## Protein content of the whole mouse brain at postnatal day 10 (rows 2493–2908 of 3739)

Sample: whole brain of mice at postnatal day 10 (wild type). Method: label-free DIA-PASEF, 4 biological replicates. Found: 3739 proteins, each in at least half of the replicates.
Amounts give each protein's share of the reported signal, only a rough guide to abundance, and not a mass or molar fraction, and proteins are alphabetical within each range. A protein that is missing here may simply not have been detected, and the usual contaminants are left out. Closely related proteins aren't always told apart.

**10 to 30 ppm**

| Symbol | Accession | Protein |
| --- | --- | --- |
| Abhd4 | Q8VD66 | (Lyso)-N-acylphosphatidylethanolamine lipase |
| Ablim3 | Q69ZX8 | Actin-binding LIM protein 3 |
| Ache | P21836 | Acetylcholinesterase |
| Acss1 | Q99NB1 | Acetyl-coenzyme A synthetase 2-like, mitochondrial |
| Actl6a | Q9Z2N8 | Actin-like protein 6A |
| Adcy1 | O88444 | Adenylate cyclase type 1 |
| Adcy9 | P51830 | Adenylate cyclase type 9 |
| Adgrl3 | Q80TS3 | Adhesion G protein-coupled receptor L3 |
| Adprs | Q8CG72 | ADP-ribosylhydrolase ARH3 |
| Agfg1 | Q8K2K6 | Arf-GAP domain and FG repeat-containing protein 1 |
| Agpat4 | Q8K4X7 | 1-acyl-sn-glycerol-3-phosphate acyltransferase delta |
| Aifm3 | Q3TY86 | Apoptosis-inducing factor 3 |
| Akt1 | P31750 | RAC-alpha serine/threonine-protein kinase |
| Aldh18a1 | Q9Z110 | Delta-1-pyrroline-5-carboxylate synthase |
| Anapc1 | P53995 | Anaphase-promoting complex subunit 1 |
| Ankmy2 | Q3TPE9 | Ankyrin repeat and MYND domain-containing protein 2 |
| Ap3m1 | Q9JKC8 | AP-3 complex subunit mu-1 |
| Apba2 | P98084 | Amyloid-beta A4 precursor protein-binding family A member 2 |
| Apbb1 | Q9QXJ1 | Amyloid beta precursor protein binding family B member 1 |
| Apip | Q9WVQ5 | Methylthioribulose-1-phosphate dehydratase |
| Apool | Q78IK4 | MICOS complex subunit Mic27 |
| Arfgap2 | Q99K28 | ADP-ribosylation factor GTPase-activating protein 2 |
| Arfgef3 | Q3UGY8 | Brefeldin A-inhibited guanine nucleotide-exchange protein 3 |
| Arhgap32 | Q811P8 | Rho GTPase-activating protein 32 |
| Arhgef9 | Q3UTH8 | Rho guanine nucleotide exchange factor 9 |
| Arih1 | Q9Z1K5 | E3 ubiquitin-protein ligase ARIH1 |
| Arih2 | Q9Z1K6 | E3 ubiquitin-protein ligase ARIH2 |
| Armcx3 | Q8BHS6 | Armadillo repeat-containing X-linked protein 3 |
| Arpin | Q9D0A3 | Arpin |
| Arrb1 | Q8BWG8 | Beta-arrestin-1 |
| As3mt | Q91WU5 | Arsenite methyltransferase |
| Asap1 | Q9QWY8 | Arf-GAP with SH3 domain, ANK repeat and PH domain-containing protein 1 |
| Asap2 | Q7SIG6 | Arf-GAP with SH3 domain, ANK repeat and PH domain-containing protein 2 |
| Asl | Q91YI0 | Argininosuccinate lyase |
| Atp9a | O70228 | Probable phospholipid-transporting ATPase IIA |
| Atxn2 | O70305 | Ataxin-2 |
| Bag1 | Q60739 | BAG family molecular chaperone regulator 1 |
| Bcas3 | Q8CCN5 | BCAS3 microtubule associated cell migration factor |
| Bckdk | O55028 | Branched-chain alpha-ketoacid dehydrogenase kinase |
| Bcl2l1 | Q64373 | Bcl-2-like protein 1 |
| Braf | P28028 | Serine/threonine-protein kinase B-raf |
| Brox | Q8K2Q7 | BRO1 domain-containing protein BROX |
| Bzw2 | Q91VK1 | eIF5-mimic protein 1 |
| C2cd4c | Q5HZI2 | C2 calcium-dependent domain-containing protein 4C |
| Cacna1a | P97445 | Voltage-dependent P/Q-type calcium channel subunit alpha-1A |
| Cacna1e | Q61290 | Voltage-dependent R-type calcium channel subunit alpha-1E |
| Cacnb1 | Q8R3Z5 | Voltage-dependent L-type calcium channel subunit beta-1 |
| Cad | B2RQC6 | Multifunctional protein CAD |
| Camsap1 | A2AHC3 | Calmodulin-regulated spectrin-associated protein 1 |
| Camsap2 | Q8C1B1 | Calmodulin-regulated spectrin-associated protein 2 |
| Cavin1 | O54724 | Caveolae-associated protein 1 |
| Cbarp | Q66L44 | Voltage-dependent calcium channel beta subunit-associated regulatory protein |
| Cbr4 | Q91VT4 | 3-oxoacyl-[acyl-carrier-protein] reductase |
| Ccdc177 | Q3UHB8 | Coiled-coil domain-containing protein 177 |
| Cd82 | P40237 | CD82 antigen |
| Cdc23 | Q8BGZ4 | Cell division cycle protein 23 homolog |
| Cdc5l | Q6A068 | Cell division cycle 5-like protein |
| Cdh11 | P55288 | Cadherin-11 |
| Cdk16 | Q04735 | Cyclin-dependent kinase 16 |
| Celf1 | P28659 | CUGBP Elav-like family member 1 |
| Cfap36 | Q8C6E0 | Cilia- and flagella-associated protein 36 |
| Cfap418 | Q3UJP5 | Cilia- and flagella-associated protein 418 |
| Chd4 | Q6PDQ2 | Chromodomain-helicase-DNA-binding protein 4 |
| Chga | P26339 | Chromogranin-A |
| Chn2 | Q80XD1 | Beta-chimaerin |
| Cit | P49025 | Citron Rho-interacting kinase |
| Clns1a | Q61189 | Methylosome subunit pICln |
| Clptm1 | Q8VBZ3 | Putative lipid scramblase CLPTM1 |
| Cluh | Q5SW19 | Clustered mitochondria protein homolog |
| Cmbl | Q8R1G2 | Carboxymethylenebutenolidase homolog |
| Cnot9 | Q9JKY0 | CCR4-NOT transcription complex subunit 9 |
| Cntn2 | Q61330 | Contactin-2 |
| Commd7 | Q8BG94 | COMM domain-containing protein 7 |
| Commd8 | Q9CZG3 | COMM domain-containing protein 8 |
| Copg2 | Q9QXK3 | Coatomer subunit gamma-2 |
| Cops7a | Q9CZ04 | COP9 signalosome complex subunit 7a |
| Coq9 | Q8K1Z0 | Ubiquinone biosynthesis protein COQ9, mitochondrial |
| Coro2a | Q8C0P5 | Coronin-2A |
| Cpd | O89001 | Carboxypeptidase D |
| Cpeb2 | Q812E0 | Cytoplasmic polyadenylation element-binding protein 2 |
| Cpne3 | Q8BT60 | Copine-3 |
| Csnk1g3 | Q8C4X2 | Casein kinase I isoform gamma-3 |
| Cspg4 | Q8VHY0 | Chondroitin sulfate proteoglycan 4 |
| Cul1 | Q9WTX6 | Cullin-1 |
| Cyld | Q80TQ2 | Ubiquitin carboxyl-terminal hydrolase CYLD |
| Cyth2 | P63034 | Cytohesin-2 |
| Dab2ip | Q3UHC7 | Disabled homolog 2-interacting protein |
| Dagla | Q6WQJ1 | Diacylglycerol lipase-alpha |
| Dctn6 | Q9WUB4 | Dynactin subunit 6 |
| Ddx3y | Q62095 | ATP-dependent RNA helicase DDX3Y |
| Denr | Q9CQJ6 | Density-regulated protein |
| Derl1 | Q99J56 | Derlin-1 |
| Dgkh | D3YXJ0 | Diacylglycerol kinase eta |
| Dhfr | P00375 | Dihydrofolate reductase |
| Dhodh | O35435 | Dihydroorotate dehydrogenase (quinone), mitochondrial |
| Dhx30 | Q99PU8 | ATP-dependent RNA helicase DHX30 |
| Dlgap4 | B1AZP2 | Disks large-associated protein 4 |
| Dnajc9 | Q91WN1 | DnaJ homolog subfamily C member 9 |
| Doc2a | Q7TNF0 | Double C2-like domain-containing protein alpha |
| Dock3 | Q8CIQ7 | Dedicator of cytokinesis protein 3 |
| Dock9 | Q8BIK4 | Dedicator of cytokinesis protein 9 |
| Dpp8 | Q80YA7 | Dipeptidyl peptidase 8 |
| Dtymk | P97930 | Thymidylate kinase |
| Eci2 | Q9WUR2 | Enoyl-CoA delta isomerase 2 |
| Ehd4 | Q9EQP2 | EH domain-containing protein 4 |
| Eif2s3x | Q9Z0N1 | Eukaryotic translation initiation factor 2 subunit 3, X-linked |
| Eif5b | Q05D44 | Eukaryotic translation initiation factor 5B |
| Elp3 | Q9CZX0 | Elongator complex protein 3 |
| Elp4 | Q9ER73 | Elongator complex protein 4 |
| Emc2 | Q9CRD2 | ER membrane protein complex subunit 2 |
| Eml4 | Q3UMY5 | Echinoderm microtubule-associated protein-like 4 |
| Entpd5 | Q9WUZ9 | Ectonucleoside triphosphate diphosphohydrolase 5 |
| Ephx1 | Q9D379 | Epoxide hydrolase 1 |
| Eps8 | Q08509 | Epidermal growth factor receptor kinase substrate 8 |
| Ergic1 | Q9DC16 | Endoplasmic reticulum-Golgi intermediate compartment protein 1 |
| Eri3 | Q8C460 | ERI1 exoribonuclease 3 |
| Esyt2 | Q3TZZ7 | Extended synaptotagmin-2 |
| Exoc1 | Q8R3S6 | Exocyst complex component 1 |
| F3 | P20352 | Tissue factor |
| Fam114a2 | Q8VE88 | Protein FAM114A2 |
| Fam169a | Q5XG69 | Soluble lamin-associated protein of 75 kDa |
| Fam171a2 | A2A699 | Protein FAM171A2 |
| Fam241b | Q9D882 | Protein FAM241B |
| Fam98a | Q3TJZ6 | Protein FAM98A |
| Fbll1 | Q80WS3 | RNA 2'-O-methyltransferase FBLL1 |
| Fbxo3 | Q9DC63 | F-box only protein 3 |
| Fbxo41 | Q6NS60 | F-box only protein 41 |
| Fga | E9PV24 | Fibrinogen alpha chain |
| Fgb | Q8K0E8 | Fibrinogen beta chain |
| Flii | Q9JJ28 | Protein flightless-1 homolog |
| Flnb | Q80X90 | Filamin-B |
| Fmnl1 | Q9JL26 | Formin-like protein 1 |
| Fmnl2 | A2APV2 | Formin-like protein 2 |
| Fmr1 | P35922 | Fragile X messenger ribonucleoprotein 1 |
| Fnbp1l | Q8K012 | Formin-binding protein 1-like |
| Fnta | Q61239 | Protein farnesyltransferase/geranylgeranyltransferase type-1 subunit alpha |
| Frrs1l | B1AXV0 | DOMON domain-containing protein FRRS1L |
| Fry | E9Q8I9 | Protein furry homolog |
| Fto | Q8BGW1 | Alpha-ketoglutarate-dependent dioxygenase FTO |
| Fuom | Q8R2K1 | Fucose mutarotase |
| Fxr1 | Q61584 | RNA-binding protein FXR1 |
| Fyttd1 | Q91Z49 | UAP56-interacting factor |
| Garnl3 | Q3V0G7 | GTPase-activating Rap/Ran-GAP domain-like protein 3 |
| Gart | Q64737 | Trifunctional purine biosynthetic protein adenosine-3 |
| Gfm1 | Q8K0D5 | Elongation factor G, mitochondrial |
| Gfpt1 | P47856 | Glutamine--fructose-6-phosphate aminotransferase [isomerizing] 1 |
| Gga1 | Q8R0H9 | ADP-ribosylation factor-binding protein GGA1 |
| Gga3 | Q8BMI3 | ADP-ribosylation factor-binding protein GGA3 |
| Glmn | Q8BZM1 | Glomulin |
| Gmds | Q8K0C9 | GDP-mannose 4,6 dehydratase |
| Golga7 | Q91W53 | Golgin subfamily A member 7 |
| Gpc6 | Q9R087 | Glypican-6 |
| Gprasp2 | Q8BUY8 | G-protein coupled receptor-associated sorting protein 2 |
| Gpx1 | P11352 | Glutathione peroxidase 1 |
| Grid2 | Q61625 | Glutamate receptor ionotropic, delta-2 |
| Grik2 | P39087 | Glutamate receptor ionotropic, kainate 2 |
| Grik3 | B1AS29 | Glutamate receptor ionotropic, kainate 3 |
| Grm7 | Q68ED2 | Metabotropic glutamate receptor 7 |
| Gstk1 | Q9DCM2 | Glutathione S-transferase kappa 1 |
| Gstm7 | Q80W21 | Glutathione S-transferase Mu 7 |
| Gtf2a1 | Q99PM3 | Transcription initiation factor IIA subunit 1 |
| Gtpbp1 | O08582 | GTP-binding protein 1 |
| Gyg1 | Q9R062 | Glycogenin-1 |
| Gys1 | Q9Z1E4 | Glycogen [starch] synthase, muscle |
| Habp4 | Q9JKS5 | Intracellular hyaluronan-binding protein 4 |
| Hecw2 | Q6I6G8 | E3 ubiquitin-protein ligase HECW2 |
| Hexa | P29416 | Beta-hexosaminidase subunit alpha |
| Homer3 | Q99JP6 | Homer protein homolog 3 |
| Hsd17b7 | O88736 | 3-keto-steroid reductase/17-beta-hydroxysteroid dehydrogenase 7 |
| Hspb1 | P14602 | Heat shock protein beta-1 |
| Hspg2 | Q05793 | Basement membrane-specific heparan sulfate proteoglycan core protein |
| Hycc2 | Q8C729 | Hyccin 2 |
| Hypk | Q9CR41 | Huntingtin-interacting protein K |
| Igbp1 | Q61249 | Immunoglobulin-binding protein 1 |
| Ik | Q9Z1M8 | Protein Red |
| Impact | O55091 | Protein IMPACT |
| Inpp5j | P59644 | Phosphatidylinositol 4,5-bisphosphate 5-phosphatase A |
| Itih3 | Q61704 | Inter-alpha-trypsin inhibitor heavy chain H3 |
| Kcna6 | Q61923 | Potassium voltage-gated channel subfamily A member 6 |
| Kcnab1 | P63143 | Voltage-gated potassium channel subunit beta-1 |
| Kiaa1549 | Q68FD9 | UPF0606 protein KIAA1549 |
| Kif21b | Q9QXL1 | Kinesin-like protein KIF21B |
| Kif3b | Q61771 | Kinesin-like protein KIF3B |
| Kif5a | P33175 | Kinesin heavy chain isoform 5A |
| Kifbp | Q6ZPU9 | KIF-binding protein |
| Klhl22 | Q99JN2 | Kelch-like protein 22 |
| Lamb2 | Q61292 | Laminin subunit beta-2 |
| Lamtor2 | Q9JHS3 | Ragulator complex protein LAMTOR2 |
| Lgi2 | Q8K4Z0 | Leucine-rich repeat LGI family member 2 |
| Limch1 | Q3UH68 | LIM and calponin homology domains-containing protein 1 |
| Lin7b | O88951 | Protein lin-7 homolog B |
| Lingo2 | Q3URE9 | Leucine-rich repeat and immunoglobulin-like domain-containing nogo receptor-interacting protein 2 |
| Lman2l | P59481 | VIP36-like protein |
| Lpcat1 | Q3TFD2 | Lysophosphatidylcholine acyltransferase 1 |
| Lrrc40 | Q9CRC8 | Leucine-rich repeat-containing protein 40 |
| Lrrc8a | Q80WG5 | Volume-regulated anion channel subunit LRRC8A |
| Lrrc8c | Q8R502 | Volume-regulated anion channel subunit LRRC8C |
| Lss | Q8BLN5 | Lanosterol synthase |
| Ltn1 | Q6A009 | E3 ubiquitin-protein ligase listerin |
| Luc7l3 | Q5SUF2 | Luc7-like protein 3 |
| Ly6h | Q9WUC3 | Lymphocyte antigen 6H |
| Magi2 | Q9WVQ1 | Membrane-associated guanylate kinase, WW and PDZ domain-containing protein 2 |
| Map2k2 | Q63932 | Dual specificity mitogen-activated protein kinase kinase 2 |
| Mapk8 | Q91Y86 | Mitogen-activated protein kinase 8 |
| Mark2 | Q05512 | Serine/threonine-protein kinase MARK2 |
| Mark3 | Q03141 | MAP/microtubule affinity-regulating kinase 3 |
| Mark4 | Q8CIP4 | MAP/microtubule affinity-regulating kinase 4 |
| Mboat7 | Q8CHK3 | Membrane-bound acylglycerophosphatidylinositol O-acyltransferase MBOAT7 |
| Mcat | Q8R3F5 | Malonyl-CoA-acyl carrier protein transacylase, mitochondrial |
| Mest | Q07646 | Mesoderm-specific transcript protein |
| Mlf2 | Q99KX1 | Myeloid leukemia factor 2 |
| Mlycd | Q99J39 | Malonyl-CoA decarboxylase, mitochondrial |
| Mon2 | Q80TL7 | Protein MON2 homolog |
| Morf4l1 | P60762 | Mortality factor 4-like protein 1 |
| Mprip | P97434 | Myosin phosphatase Rho-interacting protein |
| Mrpl21 | Q9D1N9 | Large ribosomal subunit protein bL21m |
| Mrpl22 | Q8BU88 | Large ribosomal subunit protein uL22m |
| Mrpl39 | Q9JKF7 | Large ribosomal subunit protein mL39 |
| Mrpl41 | Q9CQN7 | Large ribosomal subunit protein mL41 |
| Mrpl45 | Q9D0Q7 | Large ribosomal subunit protein mL45 |
| Mrpl47 | Q8K2Y7 | Large ribosomal subunit protein uL29m |
| Mrps21 | P58059 | Small ribosomal subunit protein bS21m |
| Mrps23 | Q8VE22 | Small ribosomal subunit protein mS23 |
| Mrps28 | Q9CY16 | Small ribosomal subunit protein bS1m |
| Mrps30 | Q9D0G0 | Large ribosomal subunit protein mL65 |
| Msto1 | Q2YDW2 | Protein misato homolog 1 |
| mt-Nd2 | P03893 | NADH-ubiquinone oxidoreductase chain 2 |
| Mta1 | Q8K4B0 | Metastasis-associated protein MTA1 |
| Mta2 | Q9R190 | Metastasis-associated protein MTA2 |
| Mtmr2 | Q9Z2D1 | Phosphatidylinositol-3,5-bisphosphate 3-phosphatase MTMR2 |
| Mtmr7 | Q9Z2C9 | Phosphatidylinositol-3-phosphate phosphatase MTMR7 |
| Mvk | Q9R008 | Mevalonate kinase |
| Myo1d | Q5SYD0 | Unconventional myosin-Id |
| Naa25 | Q8BWZ3 | N-alpha-acetyltransferase 25, NatB auxiliary subunit |
| Nadk2 | Q8C5H8 | NAD kinase 2, mitochondrial |
| Ncbp1 | Q3UYV9 | Nuclear cap-binding protein subunit 1 |
| Ncln | Q8VCM8 | BOS complex subunit NCLN |
| Ncoa5 | Q91W39 | Nuclear receptor coactivator 5 |
| Ncstn | P57716 | Nicastrin |
| Ndrg1 | Q62433 | Protein NDRG1 |
| Nell2 | Q61220 | Protein kinase C-binding protein NELL2 |
| Nenf | Q9CQ45 | Neudesin |
| Neo1 | P97798 | Neogenin |
| Nherf2 | Q9JHL1 | Na(+)/H(+) exchange regulatory cofactor NHE-RF2 |
| Nid1 | P10493 | Nidogen-1 |
| Nid2 | O88322 | Nidogen-2 |
| Nit1 | Q8VDK1 | Deaminated glutathione amidase |
| Nmral1 | Q8K2T1 | NmrA-like family domain-containing protein 1 |
| Nrbp2 | Q91V36 | Nuclear receptor-binding protein 2 |
| Nrdc | Q8BHG1 | Nardilysin |
| Nsg2 | P47759 | Neuronal vesicle trafficking-associated protein 2 |
| Nsmf | Q99NF2 | NMDA receptor synaptonuclear signaling and neuronal migration factor |
| Nt5c2 | Q3V1L4 | Cytosolic purine 5'-nucleotidase |
| Nt5c3a | Q9D020 | Cytosolic 5'-nucleotidase 3A |
| Ntrk3 | Q6VNS1 | NT-3 growth factor receptor |
| Nucb2 | P81117 | Nucleobindin-2 |
| Nudcd1 | Q6PIP5 | NudC domain-containing protein 1 |
| Nudt16 | Q6P3D0 | U8 snoRNA-decapping enzyme |
| Nudt2 | P56380 | Bis(5'-nucleosyl)-tetraphosphatase [asymmetrical] |
| Opa3 | Q505D7 | Optic atrophy 3 protein homolog |
| Opalin | Q7M750 | Opalin |
| Os9 | Q8K2C7 | Protein OS-9 |
| Osbp | Q3B7Z2 | Oxysterol-binding protein 1 |
| Osbpl6 | Q8BXR9 | Oxysterol-binding protein-related protein 6 |
| Oxsm | Q9D404 | 3-oxoacyl-[acyl-carrier-protein] synthase, mitochondrial |
| Padi2 | Q08642 | Protein-arginine deiminase type-2 |
| Parp1 | P11103 | Poly [ADP-ribose] polymerase 1 |
| Pbdc1 | Q9D0B6 | Protein PBDC1 |
| Pcyt1b | Q811Q9 | Choline-phosphate cytidylyltransferase B |
| Pdpr | Q7TSQ8 | Pyruvate dehydrogenase phosphatase regulatory subunit, mitochondrial |
| Pepd | Q11136 | Xaa-Pro dipeptidase |
| Pex19 | Q8VCI5 | Peroxisomal biogenesis factor 19 |
| Pfas | Q5SUR0 | Phosphoribosylformylglycinamidine synthase |
| Pgm2 | Q7TSV4 | Phosphopentomutase |
| Phactr1 | Q2M3X8 | Phosphatase and actin regulator 1 |
| Pick1 | Q62083 | PRKCA-binding protein |
| Pigk | Q9CXY9 | GPI-anchor transamidase |
| Pigs | Q6PD26 | GPI-anchor transamidase component PIGS |
| Pitpnm3 | Q3UHE1 | Membrane-associated phosphatidylinositol transfer protein 3 |
| Plekha1 | Q8BUL6 | Pleckstrin homology domain-containing family A member 1 |
| Pltp | P55065 | Phospholipid transfer protein |
| Plxnb2 | B2RXS4 | Plexin-B2 |
| Pmpcb | Q9CXT8 | Mitochondrial-processing peptidase subunit beta |
| Pnck | Q9QYK9 | Calcium/calmodulin-dependent protein kinase type 1B |
| Pnn | O35691 | Pinin |
| Poldip2 | Q91VA6 | Polymerase delta-interacting protein 2 |
| Ppig | A2AR02 | Peptidyl-prolyl cis-trans isomerase G |
| Ppp1r21 | Q3TDD9 | Protein phosphatase 1 regulatory subunit 21 |
| Ppp1r8 | Q8R3G1 | Nuclear inhibitor of protein phosphatase 1 |
| Ppp4c | P97470 | Serine/threonine-protein phosphatase 4 catalytic subunit |
| Prdx4 | O08807 | Peroxiredoxin-4 |
| Prkag1 | O54950 | 5'-AMP-activated protein kinase subunit gamma-1 |
| Prkag2 | Q91WG5 | 5'-AMP-activated protein kinase subunit gamma-2 |
| Prmt8 | Q6PAK3 | Protein arginine N-methyltransferase 8 |
| Prodh | Q9WU79 | Proline dehydrogenase 1, mitochondrial |
| Prpf6 | Q91YR7 | Pre-mRNA-processing factor 6 |
| Ptp4a1 | Q63739 | Protein tyrosine phosphatase type IVA 1 |
| Ptpn23 | Q6PB44 | Tyrosine-protein phosphatase non-receptor type 23 |
| Ptpn5 | P54830 | Tyrosine-protein phosphatase non-receptor type 5 |
| Ptprn2 | P80560 | Receptor-type tyrosine-protein phosphatase N2 |
| Rab27b | Q99P58 | Ras-related protein Rab-27B |
| Rab8a | P55258 | Ras-related protein Rab-8A |
| Rabep1 | O35551 | Rab GTPase-binding effector protein 1 |
| Rabgef1 | Q9JM13 | Rab5 GDP/GTP exchange factor |
| Rad21 | Q61550 | Double-strand-break repair protein rad21 homolog |
| Rae1 | Q8C570 | mRNA export factor |
| Ralgapb | Q8BQZ4 | Ral GTPase-activating protein subunit beta |
| Ranbp3 | Q9CT10 | Ran-binding protein 3 |
| Ranbp6 | Q8BIV3 | Ran-binding protein 6 |
| Rasgrf1 | P27671 | Ras-specific guanine nucleotide-releasing factor 1 |
| Rasgrp2 | Q9QUG9 | RAS guanyl-releasing protein 2 |
| Rbm25 | B2RY56 | RNA-binding protein 25 |
| Rcc1 | Q8VE37 | Regulator of chromosome condensation |
| Rdh11 | Q9QYF1 | Retinol dehydrogenase 11 |
| Retreg2 | Q6NS82 | Reticulophagy regulator 2 |
| Rexo2 | Q9D8S4 | Oligoribonuclease, mitochondrial |
| Rgs10 | Q9CQE5 | Regulator of G-protein signaling 10 |
| Rgs14 | P97492 | Regulator of G-protein signaling 14 |
| Rimbp2 | Q80U40 | RIMS-binding protein 2 |
| Rims3 | Q80U57 | Regulating synaptic membrane exocytosis protein 3 |
| Rpl35a | O55142 | Large ribosomal subunit protein eL33 |
| Rps6ka1 | P18653 | Ribosomal protein S6 kinase alpha-1 |
| Rtn4ip1 | Q924D0 | NAD(P)H oxidoreductase RTN4IP1, mitochondrial |
| Rundc3a | O08576 | RUN domain-containing protein 3A |
| Ryr2 | E9Q401 | Ryanodine receptor 2 |
| Sacs | Q9JLC8 | Sacsin |
| Sap18 | O55128 | Histone deacetylase complex subunit SAP18 |
| Sart3 | Q9JLI8 | Spliceosome associated factor 3, U4/U6 recycling protein |
| Scyl2 | Q8CFE4 | SCY1-like protein 2 |
| Sdcbp | O08992 | Syntenin-1 |
| Sdf2 | Q9DCT5 | Stromal cell-derived factor 2 |
| Selenof | Q9ERR7 | Selenoprotein F |
| Sema7a | Q9QUR8 | Semaphorin-7A |
| Sez6l | Q6P1D5 | Seizure 6-like protein |
| Sgpl1 | Q8R0X7 | Sphingosine-1-phosphate lyase 1 |
| Shisa7 | Q8C3Q5 | Protein shisa-7 |
| Shtn1 | Q8K2Q9 | Shootin-1 |
| Sirt5 | Q8K2C6 | NAD-dependent protein deacylase sirtuin-5, mitochondrial |
| Skt | A2AQ25 | Sickle tail protein |
| Slc1a1 | P51906 | Excitatory amino acid transporter 3 |
| Slc23a2 | Q9EPR4 | Solute carrier family 23 member 2 |
| Slc25a42 | Q8R0Y8 | Mitochondrial coenzyme A transporter SLC25A42 |
| Slc30a9 | Q5IRJ6 | Proton-coupled zinc antiporter SLC30A9, mitochondrial |
| Slc39a12 | Q5FWH7 | Zinc transporter ZIP12 |
| Slc4a1 | P04919 | Band 3 anion transport protein |
| Slc9a1 | Q61165 | Sodium/hydrogen exchanger 1 |
| Slmap | Q3URD3 | Sarcolemmal membrane-associated protein |
| Smarcc2 | Q6PDG5 | SWI/SNF complex subunit SMARCC2 |
| Smarcd1 | Q61466 | SWI/SNF-related matrix-associated actin-dependent regulator of chromatin subfamily D member 1 |
| Smcr8 | Q3UMB5 | Guanine nucleotide exchange protein SMCR8 |
| Smu1 | Q3UKJ7 | WD40 repeat-containing protein SMU1 |
| Smyd5 | Q3TYX3 | Protein-lysine N-trimethyltransferase SMYD5 |
| Snf8 | Q9CZ28 | Vacuolar-sorting protein SNF8 |
| Snrpf | P62307 | Small nuclear ribonucleoprotein F |
| Snx17 | Q8BVL3 | Sorting nexin-17 |
| Sord | Q64442 | Sorbitol dehydrogenase |
| Srprb | P47758 | Signal recognition particle receptor subunit beta |
| Srsf4 | Q8VE97 | Serine/arginine-rich splicing factor 4 |
| Stat1 | P42225 | Signal transducer and activator of transcription 1 |
| Strip1 | Q8C079 | Striatin-interacting protein 1 |
| Stt3b | Q3TDQ1 | Dolichyl-diphosphooligosaccharide--protein glycosyltransferase subunit STT3B |
| Stx16 | Q8BVI5 | Syntaxin-16 |
| Stxbp3 | Q60770 | Syntaxin-binding protein 3 |
| Syne1 | Q6ZWR6 | Nesprin-1 |
| Syt6 | Q9R0N8 | Synaptotagmin-6 |
| Tagln | P37804 | Transgelin |
| Taok1 | Q5F2E8 | Serine/threonine-protein kinase TAO1 |
| Taok2 | Q6ZQ29 | Serine/threonine-protein kinase TAO2 |
| Tars3 | Q8BLY2 | Threonine--tRNA ligase 2, cytoplasmic |
| Tbc1d17 | Q8BYH7 | TBC1 domain family member 17 |
| Th | P24529 | Tyrosine 3-monooxygenase |
| Tmem14c | Q9CQN6 | Transmembrane protein 14C |
| Tmem43 | Q9DBS1 | Transmembrane protein 43 |
| Tmem87a | Q8BXN9 | Transmembrane protein 87A |
| Tns3 | Q5SSZ5 | Tensin-3 |
| Tph2 | Q8CGV2 | Tryptophan 5-hydroxylase 2 |
| Tpp1 | O89023 | Tripeptidyl-peptidase 1 |
| Trappc10 | Q3TLI0 | Trafficking protein particle complex subunit 10 |
| Trappc11 | B2RXC1 | Trafficking protein particle complex subunit 11 |
| Trim46 | Q7TNM2 | Tripartite motif-containing protein 46 |
| Tspan9 | Q8BJU2 | Tetraspanin-9 |
| Ttc1 | Q91Z38 | Tetratricopeptide repeat protein 1 |
| U2surp | Q6NV83 | U2 snRNP-associated SURP motif-containing protein |
| Uap1 | Q91YN5 | UDP-N-acetylhexosamine pyrophosphorylase |
| Ube2e1/Ube2e3/Ube2e2 | P52482 | Ubiquitin-conjugating enzyme E2 E1 |
| Ube4a | E9Q735 | Ubiquitin conjugation factor E4 A |
| Ube4b | Q9ES00 | Ubiquitin conjugation factor E4 B |
| Ubp1 | Q811S7 | Upstream-binding protein 1 |
| Ubxn1 | Q922Y1 | UBX domain-containing protein 1 |
| Umps | P13439 | Uridine 5'-monophosphate synthase |
| Uqcc2 | Q9CQY6 | Ubiquinol-cytochrome c reductase complex assembly factor 2 |
| Urm1 | Q9D2P4 | Ubiquitin-related modifier 1 |
| Urod | P70697 | Uroporphyrinogen decarboxylase |
| Uros | P51163 | Uroporphyrinogen-III synthase |
| Usp10 | P52479 | Ubiquitin carboxyl-terminal hydrolase 10 |
| Vac14 | Q80WQ2 | Protein VAC14 homolog |
| Vamp4 | O70480 | Vesicle-associated membrane protein 4 |
| Vamp7 | P70280 | Vesicle-associated membrane protein 7 |
| Vps13c | Q8BX70 | Intermembrane lipid transfer protein VPS13C |
| Vps16 | Q920Q4 | Vacuolar protein sorting-associated protein 16 homolog |
| Vps26c | O35075 | Vacuolar protein sorting-associated protein 26C |
| Vps33a | Q9D2N9 | Vacuolar protein sorting-associated protein 33A |
| Vps33b | P59016 | Vacuolar protein sorting-associated protein 33B |
| Vps37c | Q8R105 | Vacuolar protein sorting-associated protein 37C |
| Vps41 | Q5KU39 | Vacuolar protein sorting-associated protein 41 homolog |
| Washc1 | Q8VDD8 | WASH complex subunit 1 |
| Washc5 | Q8C2E7 | WASH complex subunit 5 |
| Wdr11 | Q8K1X1 | WD repeat-containing protein 11 |
| Wdr41 | Q3UDP0 | WD repeat-containing protein 41 |
| Wdr44 | Q6NVE8 | WD repeat-containing protein 44 |
| Wdr48 | Q8BH57 | WD repeat-containing protein 48 |
| Wdr82 | Q8BFQ4 | WD repeat-containing protein 82 |
| Xpo5 | Q924C1 | Exportin-5 |
| Xpo7 | Q9EPK7 | Exportin-7 |
| Yme1l1 | O88967 | ATP-dependent zinc metalloprotease YME1L1 |
| Zer1 | Q80ZJ6 | Protein zer-1 homolog |